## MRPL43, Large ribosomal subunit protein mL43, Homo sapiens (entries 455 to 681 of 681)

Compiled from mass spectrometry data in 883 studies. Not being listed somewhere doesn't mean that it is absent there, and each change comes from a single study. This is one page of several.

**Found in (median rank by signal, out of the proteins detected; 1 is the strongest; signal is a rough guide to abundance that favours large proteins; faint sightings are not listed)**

glioblastoma cells; #3500 of 6800 (4 studies, 2000 to 6300)
fibroblasts; #3500 of 7000 (4 studies, 1900 to 4900)
AsPC-1 cells; #2700 of 4000 (3 studies, 1500 to 3400)
hESC-derived organoids; #3600 of 7200 (1 study)
RCC4 cells; #3400 of 6300 (1 study)
H9 embryonic stem cells; #2900 of 4600 (1 study)
patient-derived tumoroids; #3500 of 6600 (1 study)
Kasumi-1 cells; #3000 of 5000 (2 studies, 2900 to 3200)
glioma stem cells; #4000 of 8500 (2 studies, 3700 to 4200)
monocyte-derived macrophages; #3300 of 5800 (3 studies, 1800 to 3900)
OKF6/TERT1 cells; #2800 of 4100 (1 study)
dermal fibroblasts; #3300 of 5800 (5 studies, 1000 to 4100)
intracellular in epithelial cells (Pseudomonas aeruginosa with Homo sapiens); #2800 of 4200 (1 study)
ovarian clear cell carcinoma cells; #3400 of 6100 (1 study)
A549-ACE2 cells (Homo sapiens with Severe acute respiratory syndrome-related coronavirus); #3300 of 5700 (1 study)
skin-derived mast cells; #2800 of 4100 (1 study)
T-ALL cells; #3700 of 7500 (1 study)
cervical squamous cell carcinoma cells; #3500 of 6300 (1 study)
ARPE-19 cells; #3500 of 6600 (2 studies, 3000 to 4100)
HFFF-TERT fibroblasts (Homo sapiens with human cytomegalovirus); #3300 of 5800 (1 study)
A549-ACE2 cells (Homo sapiens with Severe acute respiratory syndrome coronavirus 2); #3300 of 5700 (3 studies, 2200 to 3400)
myotubes; #3100 of 4800 (1 study)
MCF7 and T47D cells; #3800 of 7400 (1 study)
naive pluripotent stem cells; #2900 of 4300 (1 study)
hippocampal graft (Homo sapiens with Mus musculus); #3900 of 7600 (1 study)
tumor pericytes; #3300 of 5600 (1 study)
iPSC-derived endothelial cells; #3700 of 6700 (1 study)
pancreatic stellate cells; #2900 of 4200 (1 study)
iPSC-derived midbrain progenitor cells; #3700 of 6700 (1 study)
telencephalic organoids; #3500 of 5900 (1 study)
primary hepatocytes; #3300 of 5400 (2 studies, 2900 to 3800)
Huh7 cells (Homo sapiens with SARS coronavirus); #3600 of 6500 (1 study)
Ishikawa cells; #3700 of 6800 (1 study)
BJ-5ta cells; #3700 of 6400 (1 study)
SNU-423 cells; #3700 of 6600 (1 study)
CA1 region of hippocampus; #3300 of 5300 (1 study)
iPSC-derived macrophages; #3900 of 7200 (2 studies, 2900 to 4900)
Ewing sarcoma xenograft tumors (Homo sapiens with Mus musculus); #3500 of 5600 (1 study)
naive T cells; #3400 of 5400 (1 study)
OVCAR-8 cells; #3700 of 6300 (2 studies, 3000 to 4400)
iPSC-derived myoblasts; #3500 of 5700 (1 study)
D283 Med cells; #4600 of 9600 (1 study)
mesenchymal stem cells; #4000 of 7200 (2 studies, 3400 to 4600)
fibroblasts (Homo sapiens with Human betaherpesvirus 5); #3900 of 6900 (1 study)
tonsil; #3400 of 5000 (1 study)
CD4+CCR6+ T cells; #3400 of 5000 (1 study)
K029A cells; #3900 of 6600 (1 study)
NALM-6 cells; #4400 of 8100 (1 study)
fibroblasts (Homo sapiens with human cytomegalovirus); #3900 of 6600 (1 study)
HFFF-TERT fibroblasts (Homo sapiens with Vaccinia virus); #4100 of 6900 (2 studies, 4000 to 4100)
breast; #4000 of 6600 (2 studies, 3700 to 4300)
Huh7 cells (Homo sapiens with MERS coronavirus); #4100 of 6900 (1 study)
HFFF-TERT fibroblasts; #4100 of 6900 (2 studies, 3900 to 4300)
pelvis bone marrow; #3600 of 5500 (1 study)
hippocampus; #3600 of 5300 (1 study)
kidney tubulointerstitium; #4100 of 6800 (1 study)
TEX cells; #4200 of 6800 (1 study)
OV81.2 cells; #4300 of 7200 (1 study)
SK-MEL-147 cells; #4600 of 8000 (1 study)
COR-L24 cells; #4800 of 8500 (1 study)
iPSC-derived neural cells; #4800 of 8300 (1 study)
synovial membrane; #4400 of 7000 (1 study)
organotypic epidermis; #4300 of 6700 (1 study)
pancreatic tumor; #4900 of 8200 (2 studies, 4500 to 5300)
BLM cells; #4700 of 7700 (1 study)
articular chondrocytes; #4600 of 7200 (1 study)
NCI-H1975 cells; #4900 of 7900 (1 study)
prefrontal cortex; #5100 of 8500 (1 study)
OCI-Ly1 cells; #5000 of 7900 (1 study)
fibroblasts (Homo sapiens with Murine respirovirus); #5000 of 7300 (1 study)
iPSC-derived neuronal cells; #5300 of 7600 (1 study)

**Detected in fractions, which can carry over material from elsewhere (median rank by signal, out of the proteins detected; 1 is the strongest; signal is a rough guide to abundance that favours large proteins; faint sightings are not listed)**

HEK293T cells, mitoribosomes; #66 of 580 (1 study)
K562 cells, mitochondria soluble fraction; #190 of 2200 (1 study)
mammary epithelial cells, ribosomes; #120 of 880 (1 study)
induced pluripotent stem cells, mitochondria-enriched membranes; #270 of 3300 (1 study)
DOK cells, migrasomes; #240 of 2300 (1 study)
U2OS cells, mitochondrial membranes; #340 of 3600 (1 study)
HEK293T cells, mitochondria; #330 of 2800 (3 studies, 230 to 410)
U2OS cells, mitochondria-enriched membranes; #430 of 3900 (1 study)
HAP1 cells, mitochondria; #370 of 2700 (1 study)
IMR-90 cells, insoluble fraction; #600 of 7300 (1 study)
LNCaP cells, extracellular vesicles; #460 of 3800 (1 study)
HCT116 cells, mitochondria; #510 of 2700 (1 study)
HEK293 cells, mitochondria; #590 of 3400 (5 studies, 140 to 710)
K562 cells, mitochondria; #570 of 3100 (1 study)
SH-SY5Y cells, mitochondria; #640 of 3000 (1 study)
SK-N-AS cells, plasma membrane; #780 of 4400 (1 study)
fibroblasts, mitochondria-enriched membranes; #680 of 3100 (1 study)
HEK293 cells, nucleoplasm; #770 of 3400 (1 study)
NCI-H358 tumoroids, extracellular matrix extract; #670 of 2500 (1 study)
MDA-MB-231 cells, membranes; #940 of 4300 (1 study)
K562 cells, mitochondria insoluble fraction; #750 of 2700 (1 study)
L363 cells, cell surface; #830 of 3000 (1 study)
IMR-90 cells, soluble fraction; #1300 of 7100 (1 study)
angular gyrus, sarkosyl-insoluble fraction; #1000 of 4000 (1 study)
kidney organoids, cellular fraction; #1100 of 4100 (1 study)
HEK293 cells, soluble fraction; #1200 of 4200 (1 study)
HEK293F cells, nucleus; #1500 of 5100 (1 study)
metastatic melanoma tissue, extracellular vesicles; #1700 of 6000 (1 study)
glioblastoma cells, mitochondria-associated membranes; #2000 of 7500 (1 study)
engineered vascular tissue, soluble extract; #2300 of 8100 (1 study)

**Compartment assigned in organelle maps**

mitochondrion; U2OS cells, Flp-In 293 cells, MRC-5 cells, fibroblasts, HFFF2 cells, liver, HEK293 cells, SGBS adipocytes, THP-1 cells, iNeurons, CFBE41o- cells, A549 cells

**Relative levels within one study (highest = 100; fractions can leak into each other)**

HL-60 cells 100, PLB-985 cells 50, SD-1 cells 46, MM6 cells 44, down to U-937 cells 21
P30-OHKUBO cells 100, SEM cells 88, MN-60 cells 76, Kasumi-10 cells 74, down to COG-LL-394h cells 14
TT cells 100, SU.86.86 cells 81, KYSE-270 cells 72, COR-L24 cells 25
CAL-33 cells 100, HEK293T cells 89, SK-N-AS cells 73, Jurkat cells 40
SW1990 cells 100, AsPC-1 cells 47, HPAC cells 24, MIA PaCa-2 cells 22, down to Panc 10.05 cells 11
MCF10A cells 100, BT-549 cells 33, MDA-MB-231 cells 26
fractions of HEK293T cells: whole 100, REEP5-positive ER membrane vesicles 70, microsomes 50
fractions of MDA-MB-231 cells: motile vesicles 100, blebbisomes 58, large extracellular vesicles 44, small extracellular vesicles 1

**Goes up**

EBV infection (4 days) vs uninfected, in primary B cells isolated from human peripheral blood and cultured: 1.4x (n=3)
EBV infection (7 days) vs uninfected, in primary B cells isolated from human peripheral blood and cultured: 1.4x (n=3)
EBV infection (14 days) vs uninfected, in primary B cells isolated from human peripheral blood and cultured: 1.3x (n=3)
EBV infection (28 days) vs uninfected, in primary B cells isolated from human peripheral blood and cultured: 1.3x (n=3)
adipogenic differentiation (14 days) vs undifferentiated, in human bone marrow-derived mesenchymal stromal cells expanded in culture: 2.5x (n=5)
TGFB1 (10 ng/mL, 48 h) vs untreated, in human HCCLM3 hepatocellular carcinoma cells: 1.5x (n=3)
BRG1 knockout after 8 months vs early time point, in human HCT116 colorectal cancer cells: 1.3x (n=2)
Httex1 72Q-GFP vs GFP alone, in urea-soluble insoluble fraction of human HEK293 cells transfected with huntingtin exon 1 constructs: 3.2x (n=3)
alternative oxidase expression vs none, in COX4I1/COX4I2 knockout cells, in human HEK293 cells: 2.1x (n=3, technical repeats)
HCMV infection (72 h) vs mock, in ZAP knockout cells, in human HFF-1 foreskin fibroblasts: 1.5x (n=4)
Torin2 (24 h) vs DMSO, in human HMC3 microglial cells: 1.6x (n=3)
replicative senescent vs proliferative, in NP-40-insoluble fraction of human IMR90 lung fibroblasts: 1.8x (n=4)
Inflachromene (5 days) vs untreated, in proliferative early-passage human IMR90 lung fibroblasts: 1.6x (n=3)
day 5 vs day 0 of doxycycline-induced NGN3 differentiation, in human NGN3-inducible iPSC-derived neurons (NGN3m line) differentiated in culture: 3.6x (n=3)
day 5 vs day 3 of doxycycline-induced NGN3 differentiation, in human NGN3-inducible iPSC-derived neurons (NGN3m line) differentiated in culture: 2.9x (n=3)
day 17 of differentiation vs day 0 iPSCs, in human Ff-I01 iPSCs differentiated into hepatocyte-like cells in 2D culture: 1.6x (n=2)
apical-out suspension culture vs Matrigel culture, both in differentiation medium for 6 days, in human jejunal enteroids derived from adult stem cells: 3.3x (n=4)
hepatocellular carcinoma tumor vs adjacent non-tumorous liver, in immune cell-depleted cell pellets (tumor, hepatocyte and stromal cells) from liver tissue of patients with hepatocellular carcinoma: 2x (n=29)
LNCaP prostate cancer cells vs benign RWPE-1 cells, both in MEM, in human LNCaP prostate cancer cells vs human RWPE-1 benign prostate epithelial cells: 1.6x (n=3)
formalin-fixed paraffin-embedded vs fresh frozen preservation, in WHO grade I meningioma tumour tissue from patients: 3x (n=8)
E14 (1 µM, 18 h) vs DMSO, in human MM.1S multiple myeloma cells: 1.6x (n=4)
vvDD-IL2 vaccinia virus infection vs mock, in human PANC-1 pancreatic carcinoma cells: 1.4x (n=4)
48 h after enzymatic dissociation vs undissociated monolayer, in human induced pluripotent stem cell-derived retinal pigment epithelium monolayers: 1.3x (n=3)
10 µM TCBPS vs DMSO (8 days), in in vitro differentiated human SGBS adipocytes: 1.5x (n=4)
SW620 vs SW480 cells, in human SW620 colorectal adenocarcinoma cells vs human SW480 colorectal adenocarcinoma cells: 1.3x (n=3)
Semliki Forest virus infection vs mock, in human THP-1 cells: 1.6x (n=4)
TBXT-inhibiting DARPin D4 vs control DARPin E3_5, both with non-targeting sgRNA, in human UM-Chor1 chordoma cells expressing Cas9: 1.6x (n=3)
reconditioning with whole blood vs decellularized, in tissue-engineered human veins: 1.4x (n=15)

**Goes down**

ITM2B knockdown vs control, in migrasomes purified from human 786-O renal carcinoma cells: 1.6x (n=3)
dBET6-resistant vs parental, in human A1847 ovarian cancer cells: 2.2x (n=4)
thalidomide-degrader-resistant vs parental, in human A1847 ovarian cancer cells: 3x (n=4)
LPS (24 h) vs untreated, in differentiated polarized monolayers of human ARPE-19 cells: 2x (n=3)
BT-549 triple-negative breast cancer cells vs non-tumorigenic MCF-10A cells, in human BT-549 breast cancer cells vs human MCF-10A breast epithelial cells: 2.9x (n=9)
TNFa-mix vs untreated, in human Caco-2 cells: 2.4x (n=6)
IMT1 (48 h) vs untreated, in cultured human cancer cells: 1.9x (n=5)
IMT1 (96 h) vs untreated, in cultured human cancer cells: 2.8x (n=5)
day 43 vs day 0 of differentiation, in human cerebral organoids derived from stem cells: 1.6x (n=4)
day 70 vs day 0 of differentiation, in human cerebral organoids derived from stem cells: 1.7x (n=4)
day 120 vs day 0 of differentiation, in human cerebral organoids derived from stem cells: 1.9x (n=4)
cortical organoids (IDMA medium) vs undifferentiated iPSCs, in 10-week cortical organoids differentiated from human induced pluripotent stem cells vs human induced pluripotent stem cells (UCLiOO017-A-1 line): 1.9x (n=3)
GC7 vs untreated, in human DU145 prostate cancer cells: quantified only in DU145 control (n=3)
embryoid body differentiation vs undifferentiated stem cells, in embryoid bodies differentiated from human HS980 embryonic stem cells vs human HS980 embryonic stem cells: 1.5x (n=3)
HSV-1 infection 36 h vs 0 h, in human gingival fibroblasts cultured in vitro: 1.5x (n=3)
HSV-1 infection 48 h vs 0 h, in human gingival fibroblasts cultured in vitro: 1.7x (n=3)
HSV-1 infection 72 h vs 0 h, in human gingival fibroblasts cultured in vitro: 1.7x (n=3)
GTPBP8 knockout vs wild type, in mitochondria isolated from human HEK293 cells: 1.9x (n=3)
MFN2 knockout vs wild type, in human HEK293 cells: 1.5x (n=5)
COX6B1 knockout vs wild type, in human HEK293 cells: 2.2x (n=3)
ATP5F1B knockout vs wild type, in human HEK293 cells: 2x (n=3)
hypoxia (1% O2, 1 week) vs normoxia (21% O2), in human HEK293 wild-type cells: 1.5x (n=3)
doxycycline-induced AFG3L2 E408Q vs uninduced (DMSO), in human HEK cells with inducible His-tagged AFG3L2: 1.6x (n=5)
doxycycline-induced SPG7 E409Q vs uninduced (DMSO), in human HEK cells with inducible His-tagged SPG7: 2x (n=5)
chronic heat stress 39 °C for 4 days vs 37 °C, Hsp90α knockout, in human HEK293T cells: 1.8x (n=3)
chronic heat stress 39 °C for 1 day vs 37 °C, Hsp90β knockout, in human HEK293T cells: 1.6x (n=3)
chronic heat stress 39 °C for 4 days vs 37 °C, Hsp90β knockout, in human HEK293T cells: 1.6x (n=3)
HNF4A DNA-binding domain deletion vs wild type, at day 9, in hepatic progenitor cells (day 9 of differentiation) derived from human embryonic stem cells: 1.7x (n=4)
HNF4A DNA-binding domain deletion vs wild type, at day 16, in immature hepatocytes (day 16 of differentiation) derived from human embryonic stem cells: 1.6x (n=4)
serum-free substitute vs fetal bovine serum at seeding, 1 week culture, in 3D spheroids of primary human hepatocytes: 1.5x (n=4)
hydrogen peroxide (2 h, lysed 24 h later) vs untreated, in proliferative early-passage human IMR90 lung fibroblasts: 1.5x (n=3)
day 8 vs day 0 of neuronal differentiation, in H9 human embryonic stem cells differentiating into induced neurons by NGN2 induction: 1.3x (n=2)
day 10 vs day 0 of neuronal differentiation, in H9 human embryonic stem cells differentiating into induced neurons by NGN2 induction: 1.3x (n=2)
day 12 vs day 0 of neuronal differentiation, in H9 human embryonic stem cells differentiating into induced neurons by NGN2 induction: 1.6x (n=2)
iPSC 201B7 vs parental dermal fibroblasts, in human induced pluripotent stem cells 201B7 vs human dermal fibroblasts HDF1388 in culture: 8.1x (n=3)
passage 0 vs day 17 of differentiation, in human induced pluripotent stem cells differentiated into keratinocytes in culture: 4x (n=5)
day 34 vs day 22 of differentiation, in kidney organoids differentiated from human induced pluripotent stem cells: 1.9x (n=3)
100 nM CG-428 (2 h) vs DMSO, in human KM-12 colorectal cancer cells: 2.1x (n=3)
day 15 of differentiation vs day 0, wild type, in human LUHMES cells differentiated towards neurons in culture: 1.5x (n=3)
TR-57 (150 nM, 48 h) vs DMSO vehicle, in human MDA-MB-231 triple-negative breast cancer cells: 2.5x (n=11)
MDA-MB-231 triple-negative breast cancer cells vs non-tumorigenic MCF-10A cells, in human MDA-MB-231 breast cancer cells vs human MCF-10A breast epithelial cells: 3.6x (n=9)
PC3 prostate cancer cells vs benign RWPE-1 cells, both in MEM, in human PC3 prostate cancer cells vs human RWPE-1 benign prostate epithelial cells: 1.5x (n=3)
compound T (48 h) vs DMSO, in human PC3 cells: 1.5x (n=3)
10 µM TBBPA vs DMSO (8 days), in in vitro differentiated human SGBS adipocytes: 2.4x (n=4)
PIK3R2 siRNA vs nonspecific siRNA, in human SKOV3 ovarian cancer cells: 1.9x (n=3)
DON vs untreated, in human U1 promonocytic cells latently infected with HIV-1: 1.4x (n=3)
DON plus prostratin vs untreated, in human U1 promonocytic cells latently infected with HIV-1: 1.6x (n=3)

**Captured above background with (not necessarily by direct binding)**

AMANZI G RNA pull-down vs sense control RNA pull-down, in RNA pull-downs from nuclear extract of human cultured cells: 2.6x (n=3)
Sid bait pull-down vs resin without bait, untreated cells, in Sid-bait resin pull-downs from human cultured cells: quantified only in untreated, Sid (n=3)
Sid bait pull-down vs resin without bait, monensin-treated cells, in Sid-bait resin pull-downs from human cultured cells: quantified only in monensin, Sid (n=3)
CBX2 pull-down vs parental control, in nuclear extract pull-downs from human diffuse midline glioma cells: 2.9x (n=3)
EZH2 pull-down vs IgG control, in anti-EZH2 pull-downs from human DIPG007 diffuse midline glioma cells vs anti-IgG control pull-downs from human DIPG007 diffuse midline glioma cells: quantified only in EZH2 IP (n=3)
BirA*-ARGLU1 pull-down vs BirA* alone, both vehicle-treated, in BioID streptavidin pull-downs of BirA*-ARGLU1 from human Flp-In T-REx 293 cells vs streptavidin pull-downs of BirA* control from human Flp-In T-REx 293 cells: quantified only in ARGLU1 vehicle (n=2)
ADAR1 p150 wild-type bait vs GFP control bait, no interferon, in tagged-bait pull-downs from human Flp-In T-REx 293 cells: 5.1x (n=2)
ADAR1 p150 wild-type bait vs GFP control bait, interferon treated, in tagged-bait pull-downs from human Flp-In T-REx 293 cells: 9.2x (n=3)
hnRNP U immunoprecipitation vs control IgG, in immunoprecipitates from cytoplasmic extracts of human HCT116 cells: quantified only in hnRNP U IP (n=4)
anti-p62 immunoprecipitation vs IgG control, tetrasomy 5 cells with bafilomycin A1, in immunoprecipitates from human HCT116 colon carcinoma cells: quantified only in 5/4 p62 BafA1 (n=4)
EYA4-APEX vs cytosolic APEX, in APEX proximity-labelling streptavidin pull-downs from human HEK293 cells expressing mu-opioid receptor: 5.4x (n=3)
MTS-APEX2 labelling pull-down vs negative control, in streptavidin pull-downs of biotin-labelled proteins from human HEK293 cells expressing mitochondrial matrix-targeted APEX2: quantified only in MTS-APEX2 (n=3)
NDUFAB1-FLAG pull-down vs wild-type control pull-down, in anti-FLAG pull-downs from human HEK293T cells: 4.2x (n=3)
GTPBP5::FLAG pull-down vs control HEK293T FLAG pull-down, in anti-FLAG pull-downs from mitochondria of human HEK293T Flp-In T-REx cells: 28x (n=2)
H1.2 pull-down vs empty beads, in Strep-Tactin pull-downs from human HEK293T cell lysate: 32x (n=3)
H1.2 pull-down vs beads only, in Strep-tag pull-downs from human HEK293T cell lysate with recombinant H1.2 bait vs Strep-tag pull-downs from human HEK293T cell lysate with no bait protein: 170x (n=3)
Flag-YTHDC1 pull-down vs empty vector pull-down, in anti-FLAG pull-downs from human HEK293T cells: 6.1x (n=3)
AFG3L2-His pull-down vs cells without His-tagged bait, in anti-His pull-downs from human HEK293T Flp-In T-REx cells after DSP cross-linking and digitonin lysis: 2.2x (n=4)
HA-tagged IGF2BP2 pull-down vs empty-vector control pull-down, mock-infected, in anti-HA pull-downs from human Huh7.5 hepatoma cells: quantified only in IGF2BP2 mock (n=5)
HA-tagged IGF2BP2 pull-down vs empty-vector control pull-down, Zika virus-infected, in anti-HA pull-downs from human Huh7.5 hepatoma cells: quantified only in IGF2BP2 ZIKV (n=5)
HOTAIR probe pull-down vs LacZ probe pull-down, in ChIRP pull-downs with HOTAIR probes from UV-crosslinked human MCF7 cells vs ChIRP pull-downs with LacZ control probes from UV-crosslinked human MCF7 cells: quantified only in HOTAIR (n=3)
ERα pull-down vs IgG, both DMSO-treated, in RIME pull-downs from human MCF-7 cells: quantified only in ER DMSO (n=4)
ERα pull-down vs IgG, both dTRIM24-treated, in RIME pull-downs from human MCF-7 cells: quantified only in ER dTRIM24 (n=4)
SRSF7-GFP pull-down vs GFP alone, both with DMSO-free untreated cells, in anti-GFP pull-downs from human MDA-MB-231 cells expressing SRSF7-GFP vs anti-GFP pull-downs from human MDA-MB-231 cells expressing GFP: quantified only in SRSF7-GFP DMSO (n=4)
SAMMSON probe pull-down vs LacZ control probe pull-down, in ChIRP pull-downs from human OMM1 uveal melanoma cells: quantified only in SAMMSON probe (n=3)
nuclear HSL immunoprecipitation vs IgG control, in nuclear anti-HSL immunoprecipitates from human preadipocytes vs nuclear anti-IgG immunoprecipitates from human preadipocytes: quantified only in HSL IP (n=3)

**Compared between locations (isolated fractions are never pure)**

late vs early endosomes, infected without amphotericin B, in Homo sapiens A549 cells: 1.8x higher (n=3)
membrane/organelle fraction vs cytosol, resting cells, in Homo sapiens CD4+ T cells: 4.7x higher (n=3)
cultured fibroblasts vs cultured keratinocytes, in Homo sapiens: 2.4x lower (n=5)
fibroblasts vs iPSCs, in Homo sapiens: 1.4x lower (n=3)
foreskin fibroblasts vs H9 embryonic stem cells, in Homo sapiens: 1.6x lower (n=3)
foreskin fibroblasts vs HS980 embryonic stem cells, in Homo sapiens: 1.6x lower (n=3)
HCT116 vs HCT15 cells, both with BSA vehicle, in Homo sapiens: 2x higher (n=6)
nuclear fraction vs cytoplasmic fraction, in Homo sapiens HEK293F cells: 2.3x higher (n=4)
microsomes vs cell lysate, in human HEK293T cells expressing cleavable epitope-tagged REEP5: 2x lower (n=3)
microsomes vs cell lysate, in human HEK293T cells expressing cleavable epitope-tagged SEC61b: 1.7x lower (n=3)
neurites vs somata, wild-type ZNF804A, in Homo sapiens iPSC-derived cortical neurons: 1.8x lower (n=5)
MoVes vs small EVs, in extracellular vesicles from human MDA-MB-231 breast cancer cells: 140x higher (n=3)
nucleus vs whole cell input, in human neural stem cells: 1.9x lower (n=4)
SCC-25 cells vs HSC-6 cells, in Homo sapiens: 1.7x lower (n=3)

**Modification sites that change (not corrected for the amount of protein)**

S98 and/or T99 phosphorylation (Q8N983): DYRK1A(WT)-SFB overexpression vs parental, in human RPE-1 retinal pigment epithelial cells: 1.9x higher (n=4)
S98 and/or T99 phosphorylation (Q8N983): kinase-dead DYRK1A(K188R)-SFB vs wild-type DYRK1A-SFB overexpression, in human RPE-1 retinal pigment epithelial cells: 1.9x lower (n=4)